# Escherichia coli degQ – Periplasmic pH-dependent serine endoprotease DegQ

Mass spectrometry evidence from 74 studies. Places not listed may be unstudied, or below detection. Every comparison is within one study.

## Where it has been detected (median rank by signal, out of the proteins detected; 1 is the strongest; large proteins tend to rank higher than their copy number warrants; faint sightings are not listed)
- biofilm — rank 240 of 2100 (2 studies, 200 to 280)
- cultured cells (Escherichia coli with Piromyces finnis) — rank 340 of 1600 (1 study)
- adhered cells — rank 400 of 1000 (1 study)
- cultured cells — rank 550 of 1700 (63 studies, middle half 390 to 740)
- cultured cells (Escherichia coli with Escherichia phage hildybeyeler) — rank 880 of 2400 (1 study)
- cultured cells (Escherichia coli with Escherichia virus T7) — rank 1100 of 2700 (1 study)
- cultured cells (Escherichia coli with Eggerthella lenta) — rank 830 of 1300 (1 study)
- SNU-C5 cells (Homo sapiens with Escherichia coli) — rank 6000 of 9100 (1 study)

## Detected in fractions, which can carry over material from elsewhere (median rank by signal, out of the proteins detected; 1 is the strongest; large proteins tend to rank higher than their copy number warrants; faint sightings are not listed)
- cultured cells, protein aggregates — rank 150 of 2400 (1 study)
- cultured cells, insoluble fraction — rank 420 of 2000 (2 studies, 300 to 550)
- cultured cells, soluble high molecular weight fraction — rank 420 of 1800 (1 study)
- cultured cells, membrane vesicles — rank 420 of 1500 (1 study)
- cultured cells, membrane vesicles, gradient fraction 8 — rank 500 of 2000 (1 study)
- cultured cells, soluble fraction — rank 510 of 2100 (1 study)
- cultured cells, membranes — rank 560 of 2000 (1 study)

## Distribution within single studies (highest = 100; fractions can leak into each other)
- fractions of cultured cells: Tris/Triton X-100-soluble fraction 100, Tris/SDS-soluble fraction 73, Tris-soluble fraction 19

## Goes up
- K4M* strain vs K4e parental strain, in engineered formatotrophic Escherichia coli K4 strains: 1.6x (n=3)
- EPEC-0 infection (2 h) vs uninfected, in human SNU-C5 colorectal cancer cells: 9.2x (n=2)
- EPEC-1 infection (2 h) vs uninfected, in human SNU-C5 colorectal cancer cells: 43x (n=2)
- EPEC-2 infection (2 h) vs uninfected, in human SNU-C5 colorectal cancer cells: 34x (n=2)
- EPEC-1 TirAA infection (2 h) vs uninfected, in human SNU-C5 colorectal cancer cells: 49x (n=2)

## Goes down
- pta mutant vs wild type, in Escherichia coli cells: 1.9x (n=3)
- 90 min outgrowth vs stationary phase (0 min), in Escherichia coli K-12 cells growing in LB: 2x (n=2)
- miaA deletion vs wild type, in extraintestinal pathogenic Escherichia coli strain UTI89 grown in LB to mid-log phase: 1.6x (n=3)
- hfq deletion vs wild type, in Escherichia coli K-12 MG1655 cells grown in Gutnick minimal medium and nitrogen-starved for 24 h: 1.5x (n=3)

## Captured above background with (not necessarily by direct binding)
- Resc4 pull-down vs column without bait, in soluble lysate of Escherichia coli on Ni-NTA columns: 4.4x (n=2)
- DXPS-ABP 1 adduct pull-down vs biotin control, in pull-downs from Escherichia coli MG1655 lysate with immobilized DXPS-ABP 1 adducts: 2.6x (n=3, technical repeats)

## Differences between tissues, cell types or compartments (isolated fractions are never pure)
- Tris/Triton X-100-soluble fraction vs Tris-soluble fraction, in Escherichia coli K-12 MG1655 cells grown in LB to early stationary phase: 7.8x higher (n=3)
- Tris/SDS-soluble fraction vs Tris-soluble fraction, in Escherichia coli K-12 MG1655 cells grown in LB to early stationary phase: 3x higher (n=3)